Sus scrofa ARL6IP4 (ADP-ribosylation factor-like protein 6-interacting protein 4) [A0A287AL31]

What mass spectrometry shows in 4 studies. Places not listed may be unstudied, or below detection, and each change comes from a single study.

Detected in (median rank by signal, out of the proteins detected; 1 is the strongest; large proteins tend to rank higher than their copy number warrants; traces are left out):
pancreatic ductal organoids  rank 3700 of 8300 (1 study)
pancreas  rank 3600 of 6500 (2 studies, 3300 to 3900)
endometrium  rank 3400 of 5100 (1 study)